Title: Probable ABC transporter periplasmic-binding protein SapA (sapA) in Escherichia coli

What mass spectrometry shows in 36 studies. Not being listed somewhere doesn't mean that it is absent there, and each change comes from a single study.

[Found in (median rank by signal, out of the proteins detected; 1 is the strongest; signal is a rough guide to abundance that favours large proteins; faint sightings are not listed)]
  cultured cells (Escherichia coli with Escherichia virus T7) [no. 1200 of 2700 (1 study)]
  cultured cells [no. 1100 of 2100 (29 studies, middle half 980 to 1300)]
  biofilm [no. 1400 of 2400 (1 study)]
  cultured cells (Escherichia coli with Escherichia phage hildybeyeler) [no. 1600 of 2400 (1 study)]

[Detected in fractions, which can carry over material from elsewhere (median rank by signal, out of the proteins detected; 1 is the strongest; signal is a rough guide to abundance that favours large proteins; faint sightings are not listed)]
  cultured cells, membrane vesicles, gradient fraction 4 [no. 360 of 2000 (1 study)]
  cultured cells, membrane vesicles, gradient fraction 5 [no. 390 of 2000 (1 study)]
  cultured cells, membrane vesicles, gradient fraction 3 [no. 370 of 1600 (1 study)]
  cultured cells, membrane vesicles, gradient fraction 6 [no. 440 of 2000 (1 study)]
  cultured cells, membrane vesicles [no. 420 of 1500 (1 study)]
  cultured cells, membrane vesicles, gradient fraction 7 [no. 480 of 2000 (1 study)]
  cultured cells, membranes [no. 480 of 2000 (1 study)]
  cultured cells, membrane vesicles, gradient fraction 8 [no. 520 of 2000 (1 study)]
  cultured cells, membrane vesicles, gradient fraction 11 [no. 560 of 1900 (1 study)]

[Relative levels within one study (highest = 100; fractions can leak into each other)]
  fractions of cultured cells: membrane vesicles, gradient fraction 4 100, membrane vesicles, gradient fraction 3 87, membrane vesicles, gradient fraction 5 83, membrane vesicles, gradient fraction 6 69, down to membrane vesicles, gradient fraction 11 50

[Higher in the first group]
  Escherichia coli K-12 cells growing in LB; 90 min outgrowth vs stationary phase (0 min): 4.1x (n=2)
  Escherichia coli K-12 MG1655 cultures; 5x rnpA49 amplification vs rnpA49 parent, both at 40 C: 1.3x (n=2)

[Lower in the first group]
  Escherichia coli W3110 Δrha cells carrying a rhamnose-inducible expression vector, grown in LB; periplasmic hGH production (Hbp signal peptide) vs empty vector: quantified only in empty vector (n=3)
  Escherichia coli W3110 Δrha cells carrying a rhamnose-inducible expression vector, grown in LB; periplasmic hGH production (OmpA signal peptide) vs empty vector: quantified only in empty vector (n=3)

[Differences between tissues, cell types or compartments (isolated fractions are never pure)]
  Escherichia coli K-12 MG1655 cells grown in LB to early stationary phase; Tris/Triton X-100-soluble fraction vs Tris-soluble fraction: quantified only in Triton-soluble (n=3)